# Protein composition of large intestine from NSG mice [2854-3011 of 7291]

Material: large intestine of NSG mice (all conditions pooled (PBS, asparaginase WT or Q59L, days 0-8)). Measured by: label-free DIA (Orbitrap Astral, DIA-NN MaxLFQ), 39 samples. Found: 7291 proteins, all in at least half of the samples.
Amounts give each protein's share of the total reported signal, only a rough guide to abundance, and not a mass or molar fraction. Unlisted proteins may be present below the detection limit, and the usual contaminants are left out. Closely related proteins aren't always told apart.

| rank | gene | accession | name | amount (ppm) | seen in |
| --- | --- | --- | --- | --- | --- |
| 2854 | Srsf11 | Q3UIX4 | Serine and arginine-rich splicing factor 11 | 44 | 39/39 |
| 2855 | Ehhadh | Q9DBM2 | Peroxisomal bifunctional enzyme | 44 | 39/39 |
| 2856 | Flot1 | O08917 | Flotillin-1 | 44 | 39/39 |
| 2857 | Mfap1a/Mfap1b | C0HKD8 | Microfibrillar-associated protein 1A | 44 | 39/39 |
| 2858 | Sytl1 | Q99N80 | Synaptotagmin-like protein 1 | 44 | 39/39 |
| 2859 | Ecm1 | Q61508 | Extracellular matrix protein 1 | 44 | 39/39 |
| 2860 | Mgat3 | Q10470 | Beta-1,4-mannosyl-glycoprotein 4-beta-N-acetylglucosaminyltransferase | 44 | 38/39 |
| 2861 | Coq5 | Q9CXI0 | 2-methoxy-6-polyprenyl-1,4-benzoquinol methylase, mitochondrial | 44 | 39/39 |
| 2862 | Adss1 | P28650 | Adenylosuccinate synthetase isozyme 1 | 44 | 39/39 |
| 2863 | Apip | Q9WVQ5 | Methylthioribulose-1-phosphate dehydratase | 44 | 39/39 |
| 2864 | Gvin1 | Q80SU7 | Interferon-induced very large GTPase 1 | 44 | 39/39 |
| 2865 | Raph1 | F2Z3U3 | Ras association (RalGDS/AF-6) and pleckstrin homology domains 1 | 44 | 39/39 |
| 2866 | Acox3 | Q9EPL9 | Peroxisomal acyl-coenzyme A oxidase 3 | 44 | 39/39 |
| 2867 | Bcs1l | Q9CZP5 | Mitochondrial chaperone BCS1 | 44 | 39/39 |
| 2868 | Exoc3 | Q6KAR6 | Exocyst complex component 3 | 44 | 39/39 |
| 2869 | Tkfc | Q8VC30 | Triokinase/FMN cyclase | 44 | 39/39 |
| 2870 | Ubr4 | A2AN08 | E3 ubiquitin-protein ligase UBR4 | 44 | 39/39 |
| 2871 | Clic6 | Q8BHB9 | Chloride intracellular channel protein 6 | 44 | 39/39 |
| 2872 | Acp2 | P24638 | Lysosomal acid phosphatase | 44 | 39/39 |
| 2873 | Safb2 | Q80YR5 | Scaffold attachment factor B2 | 44 | 39/39 |
| 2874 | Uba7 | Q9DBK7 | Ubiquitin-like modifier-activating enzyme 7 | 44 | 39/39 |
| 2875 | Skic2 | Q6NZR5 | Superkiller complex protein 2 | 44 | 39/39 |
| 2876 | Sorbs3 | Q9R1Z8 | Vinexin | 43 | 39/39 |
| 2877 | Paip1 | Q8VE62 | Polyadenylate-binding protein-interacting protein 1 | 43 | 39/39 |
| 2878 | Mrps9 | Q9D7N3 | Small ribosomal subunit protein uS9m | 43 | 39/39 |
| 2879 | Pds5b | Q4VA53 | Sister chromatid cohesion protein PDS5 homolog B | 43 | 39/39 |
| 2880 | Sirt2 | Q8VDQ8 | NAD-dependent protein deacetylase sirtuin-2 | 43 | 38/39 |
| 2881 | Csnk1d | Q9DC28 | Casein kinase I isoform delta | 43 | 39/39 |
| 2882 | Vat1l | Q80TB8 | Synaptic vesicle membrane protein VAT-1 homolog-like | 43 | 39/39 |
| 2883 | Ech1 | O35459 | Delta(3,5)-Delta(2,4)-dienoyl-CoA isomerase, mitochondrial | 43 | 39/39 |
| 2884 | Ppp1r11 | Q8K1L5 | E3 ubiquitin-protein ligase PPP1R11 | 43 | 39/39 |
| 2885 | Lsm12 | Q9D0R8 | Protein LSM12 | 43 | 39/39 |
| 2886 | Galnt1 | O08912 | Polypeptide N-acetylgalactosaminyltransferase 1 | 43 | 39/39 |
| 2887 | Hypk | Q9CR41 | Huntingtin-interacting protein K | 43 | 39/39 |
| 2888 | Dnajc13 | D4AFX7 | DnaJ heat shock protein family (Hsp40) member C13 | 43 | 39/39 |
| 2889 | Mrps17 | Q9CQE3 | Small ribosomal subunit protein uS17m | 43 | 39/39 |
| 2890 | Chd7 | A2AJK6 | Chromodomain-helicase-DNA-binding protein 7 | 43 | 31/39 |
| 2891 | Slc12a7 | Q9WVL3 | Solute carrier family 12 member 7 | 43 | 39/39 |
| 2892 | Igf2r | Q07113 | Cation-independent mannose-6-phosphate receptor | 43 | 39/39 |
| 2893 | Prss2 | P07146 | Anionic trypsin-2 | 43 | 36/39 |
| 2894 | Slirp | Q9D8T7 | SRA stem-loop-interacting RNA-binding protein, mitochondrial | 43 | 37/39 |
| 2895 | Arid2 | E9Q7E2 | AT-rich interactive domain-containing protein 2 | 43 | 37/39 |
| 2896 | Mrpl1 | Q99N96 | Large ribosomal subunit protein uL1m | 43 | 39/39 |
| 2897 | Myh4 | Q5SX39 | Myosin-4 | 43 | 21/39 |
| 2898 | Snap29 | Q9ERB0 | Synaptosomal-associated protein 29 | 43 | 39/39 |
| 2899 | Pds5a | Q6A026 | Sister chromatid cohesion protein PDS5 homolog A | 43 | 39/39 |
| 2900 | Gucy1b1 | O54865 | Guanylate cyclase soluble subunit beta-1 | 43 | 39/39 |
| 2901 | Cog1 | Q9Z160 | Conserved oligomeric Golgi complex subunit 1 | 43 | 39/39 |
| 2902 | Map6 | Q7TSJ2 | Microtubule-associated protein 6 | 43 | 39/39 |
| 2903 | Prkab1 | Q9R078 | 5'-AMP-activated protein kinase subunit beta-1 | 43 | 39/39 |
| 2904 | Hs1bp3 | Q3TC93 | HCLS1-binding protein 3 | 43 | 39/39 |
| 2905 | Fut8 | Q9WTS2 | Alpha-(1,6)-fucosyltransferase | 43 | 39/39 |
| 2906 | Ecpas | Q6PDI5 | Proteasome adapter and scaffold protein ECM29 | 43 | 39/39 |
| 2907 | Rab23 | P35288 | Ras-related protein Rab-23 | 43 | 39/39 |
| 2908 | Rela | Q04207 | Transcription factor p65 | 43 | 39/39 |
| 2909 | Prpf3 | Q922U1 | U4/U6 small nuclear ribonucleoprotein Prp3 | 43 | 39/39 |
| 2910 | Lactb | Q9EP89 | Serine beta-lactamase-like protein LACTB, mitochondrial | 43 | 38/39 |
| 2911 | Tcof1 | O08784 | Treacle protein | 43 | 39/39 |
| 2912 | Ctr9 | Q62018 | RNA polymerase-associated protein CTR9 homolog | 43 | 39/39 |
| 2913 | Nup214 | Q80U93 | Nuclear pore complex protein Nup214 | 43 | 39/39 |
| 2914 | Necap1 | Q9CR95 | Adaptin ear-binding coat-associated protein 1 | 43 | 38/39 |
| 2915 | Pigk | Q9CXY9 | GPI-anchor transamidase | 42 | 39/39 |
| 2916 | Tmem165 | P52875 | Putative divalent cation/proton antiporter TMEM165 | 42 | 39/39 |
| 2917 | Pcbd2 | Q9CZL5 | Pterin-4-alpha-carbinolamine dehydratase 2 | 42 | 38/39 |
| 2918 | Tmem87a | Q8BXN9 | Transmembrane protein 87A | 42 | 39/39 |
| 2919 | Adrm1 | Q9JKV1 | Proteasomal ubiquitin receptor ADRM1 | 42 | 39/39 |
| 2920 | Gsdmc2 | Q2KHK6 | Gasdermin-C2 | 42 | 39/39 |
| 2921 | Pitpnc1 | Q8K4R4 | Cytoplasmic phosphatidylinositol transfer protein 1 | 42 | 24/39 |
| 2922 | Itgav | P43406 | Integrin alpha-V | 42 | 39/39 |
| 2923 | Nme3 | Q9WV85 | Nucleoside diphosphate kinase 3 | 42 | 39/39 |
| 2924 | Lmf1 | Q3U3R4 | Lipase maturation factor 1 | 42 | 39/39 |
| 2925 | Med28 | Q920D3 | Mediator of RNA polymerase II transcription subunit 28 | 42 | 39/39 |
| 2926 | Ranbp3 | Q9CT10 | Ran-binding protein 3 | 42 | 39/39 |
| 2927 | Psme3ip1 | Q91WE2 | PSME3-interacting protein | 42 | 39/39 |
| 2928 | Smyd5 | Q3TYX3 | Protein-lysine N-trimethyltransferase SMYD5 | 42 | 38/39 |
| 2929 | Fam114a2 | Q8VE88 | Protein FAM114A2 | 42 | 39/39 |
| 2930 | Mrps26 | Q80ZS3 | Small ribosomal subunit protein mS26 | 42 | 39/39 |
| 2931 | Gsk3b | Q9WV60 | Glycogen synthase kinase-3 beta | 42 | 39/39 |
| 2932 | Tbcd | Q8BYA0 | Tubulin-specific chaperone D | 42 | 39/39 |
| 2933 | Kiaa2013 | Q91X21 | Uncharacterized protein KIAA2013 | 42 | 39/39 |
| 2934 | Micu3 | Q9CTY5 | Calcium uptake protein 3, mitochondrial | 42 | 35/39 |
| 2935 | Fam98c | E9PYD1 | Family with sequence similarity 98, member C | 42 | 39/39 |
| 2936 | Ca8 | P28651 | Carbonic anhydrase-related protein | 42 | 38/39 |
| 2937 | Prpf31 | Q8CCF0 | U4/U6 small nuclear ribonucleoprotein Prp31 | 42 | 39/39 |
| 2938 | Rars2 | Q3U186 | Probable arginine--tRNA ligase, mitochondrial | 42 | 39/39 |
| 2939 | Skic8 | Q9ERF3 | Superkiller complex protein 8 | 42 | 39/39 |
| 2940 | Nefl | P08551 | Neurofilament light polypeptide | 42 | 39/39 |
| 2941 | Aifm2 | Q8BUE4 | Ferroptosis suppressor protein 1 | 42 | 39/39 |
| 2942 | Coq6 | Q8R1S0 | Ubiquinone biosynthesis monooxygenase COQ6, mitochondrial | 42 | 39/39 |
| 2943 | Mpc2 | Q9D023 | Mitochondrial pyruvate carrier 2 | 42 | 39/39 |
| 2944 | Nedd4l | Q8CFI0 | E3 ubiquitin-protein ligase NEDD4-like | 42 | 39/39 |
| 2945 | Fa2h | Q5MPP0 | Fatty acid 2-hydroxylase | 42 | 36/39 |
| 2946 | Selenoo | Q9DBC0 | Protein adenylyltransferase SelO, mitochondrial | 42 | 39/39 |
| 2947 | Rbm27 | Q5SFM8 | RNA-binding protein 27 | 42 | 39/39 |
| 2948 | Usp39 | Q3TIX9 | Ubiquitin carboxyl-terminal hydrolase 39 | 42 | 39/39 |
| 2949 | Nr3c1 | P06537 | Glucocorticoid receptor | 42 | 39/39 |
| 2950 | Rnf114 | Q9ET26 | E3 ubiquitin-protein ligase RNF114 | 42 | 38/39 |
| 2951 | Srp14 | P16254 | Signal recognition particle 14 kDa protein | 42 | 39/39 |
| 2952 | Ufc1 | Q9CR09 | Ubiquitin-fold modifier-conjugating enzyme 1 | 42 | 38/39 |
| 2953 | Nup58 | Q8R332 | Nucleoporin p58/p45 | 42 | 37/39 |
| 2954 | Nefm | P08553 | Neurofilament medium polypeptide | 42 | 39/39 |
| 2955 | Vamp2 | P63044 | Vesicle-associated membrane protein 2 | 41 | 39/39 |
| 2956 | Abhd10 | Q6PE15 | Palmitoyl-protein thioesterase ABHD10, mitochondrial | 41 | 39/39 |
| 2957 | Ublcp1 | Q8BGR9 | Ubiquitin-like domain-containing CTD phosphatase 1 | 41 | 39/39 |
| 2958 | Lancl2 | Q9JJK2 | LanC-like protein 2 | 41 | 39/39 |
| 2959 | Pld3 | O35405 | 5'-3' exonuclease PLD3 | 41 | 39/39 |
| 2960 | Polr2h | Q923G2 | DNA-directed RNA polymerases I, II, and III subunit RPABC3 | 41 | 39/39 |
| 2961 | Wbp11 | Q923D5 | WW domain-binding protein 11 | 41 | 39/39 |
| 2962 | Mon2 | Q80TL7 | Protein MON2 homolog | 41 | 39/39 |
| 2963 | Ikbkg | O88522 | NF-kappa-B essential modulator | 41 | 39/39 |
| 2964 | Nadk2 | Q8C5H8 | NAD kinase 2, mitochondrial | 41 | 39/39 |
| 2965 | Map1b | P14873 | Microtubule-associated protein 1B | 41 | 39/39 |
| 2966 | Psmb9 | P28076 | Proteasome subunit beta type-9 | 41 | 39/39 |
| 2967 | Ifitm3 | Q9CQW9 | Interferon-induced transmembrane protein 3 | 41 | 37/39 |
| 2968 | Ogfr | Q99PG2 | Opioid growth factor receptor | 41 | 39/39 |
| 2969 | Hacd2 | Q9D3B1 | Very-long-chain (3R)-3-hydroxyacyl-CoA dehydratase 2 | 41 | 38/39 |
| 2970 | Edc3 | Q8K2D3 | Enhancer of mRNA-decapping protein 3 | 41 | 39/39 |
| 2971 | Wipi2 | Q80W47 | WD repeat domain phosphoinositide-interacting protein 2 | 41 | 38/39 |
| 2972 | Gpld1 | O70362 | Phosphatidylinositol-glycan-specific phospholipase D | 41 | 36/39 |
| 2973 | Fggy | A2AJL3 | FGGY carbohydrate kinase domain-containing protein | 41 | 39/39 |
| 2974 | Lsm14a | Q8K2F8 | Protein LSM14 homolog A | 41 | 39/39 |
| 2975 | Plekha7 | Q3UIL6 | Pleckstrin homology domain-containing family A member 7 | 41 | 39/39 |
| 2976 | Cfh | P06909 | Complement factor H | 41 | 38/39 |
| 2977 | B3gnt6 | Q3USF0 | Acetylgalactosaminyl-O-glycosyl-glycoprotein beta-1,3-N-acetylglucosaminyltransferase | 41 | 33/39 |
| 2978 | Tmx4 | Q8C0L0 | Thioredoxin-related transmembrane protein 4 | 41 | 36/39 |
| 2979 | Shc1 | P98083 | SHC-transforming protein 1 | 41 | 38/39 |
| 2980 | Mmaa | Q8C7H1 | Methylmalonic aciduria type A homolog, mitochondrial | 41 | 39/39 |
| 2981 | Clpx | Q9JHS4 | ATP-dependent clpX-like chaperone, mitochondrial | 41 | 39/39 |
| 2982 | Asrgl1 | Q8C0M9 | Isoaspartyl peptidase/L-asparaginase | 41 | 39/39 |
| 2983 | Stmn2 | P55821 | Stathmin-2 | 41 | 26/39 |
| 2984 | Creld2 | Q9CYA0 | Protein disulfide isomerase Creld2 | 41 | 39/39 |
| 2985 | Stk39 | Q9Z1W9 | STE20/SPS1-related proline-alanine-rich protein kinase | 41 | 37/39 |
| 2986 | Nup50 | Q9JIH2 | Nuclear pore complex protein Nup50 | 41 | 39/39 |
| 2987 | Cers2 | Q924Z4 | Ceramide synthase 2 | 41 | 34/39 |
| 2988 | Nrbp2 | Q91V36 | Nuclear receptor-binding protein 2 | 41 | 39/39 |
| 2989 | Islr | Q6GU68 | Immunoglobulin superfamily containing leucine-rich repeat protein | 41 | 39/39 |
| 2990 | Thoc2 | B1AZI6 | THO complex subunit 2 | 41 | 39/39 |
| 2991 | Dock1 | Q8BUR4 | Dedicator of cytokinesis protein 1 | 41 | 39/39 |
| 2992 | Slc4a7 | Q8BTY2 | Sodium bicarbonate cotransporter 3 | 41 | 39/39 |
| 2993 | Acsl5 | Q8JZR0 | Long-chain-fatty-acid--CoA ligase 5 | 41 | 39/39 |
| 2994 | Wdr44 | Q6NVE8 | WD repeat-containing protein 44 | 41 | 39/39 |
| 2995 | Rusf1 | Q91W34 | RUS family member 1 | 41 | 39/39 |
| 2996 | Ppig | A2AR02 | Peptidyl-prolyl cis-trans isomerase G | 41 | 38/39 |
| 2997 | Dpp8 | Q80YA7 | Dipeptidyl peptidase 8 | 41 | 39/39 |
| 2998 | Rcsd1 | Q3UZA1 | CapZ-interacting protein | 41 | 36/39 |
| 2999 | Sec24b | Q80ZX0 | SEC24 homolog B, COPII coat complex component | 41 | 39/39 |
| 3000 | Dennd10 | Q9D8N2 | DENN domain-containing protein 10 | 41 | 39/39 |
| 3001 | Lgmn | O89017 | Legumain | 41 | 38/39 |
| 3002 | Smpd3 | Q9JJY3 | Sphingomyelin phosphodiesterase 3 | 41 | 39/39 |
| 3003 | Dnttip2 | Q8R2M2 | Deoxynucleotidyltransferase terminal-interacting protein 2 | 41 | 39/39 |
| 3004 | Setd7 | Q8VHL1 | Histone-lysine N-methyltransferase SETD7 | 41 | 39/39 |
| 3005 | Apoa2 | P09813 | Apolipoprotein A-II | 41 | 38/39 |
| 3006 | Gatad2b | Q8VHR5 | Transcriptional repressor p66-beta | 40 | 39/39 |
| 3007 | Nos1 | Q9Z0J4 | Nitric oxide synthase 1 | 40 | 39/39 |
| 3008 | Armc1 | Q9D7A8 | Armadillo repeat-containing protein 1 | 40 | 39/39 |
| 3009 | Fen1 | P39749 | Flap endonuclease 1 | 40 | 39/39 |
| 3010 | Fah | P35505 | Fumarylacetoacetase | 40 | 38/39 |
| 3011 | Prxl2a | Q9CYH2 | Peroxiredoxin-like 2A | 40 | 39/39 |